ca5 (Carbonic anhydrase) in Danio rerio

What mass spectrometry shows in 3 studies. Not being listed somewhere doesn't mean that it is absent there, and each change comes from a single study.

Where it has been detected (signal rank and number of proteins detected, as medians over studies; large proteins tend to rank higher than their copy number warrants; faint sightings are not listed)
- ventricle	no. 2600 of 5000 (1 study)
- atrium	no. 2900 of 5300 (1 study)
- embryo	no. 4100 of 7700 (1 study)
- larva	no. 3700 of 6000 (1 study)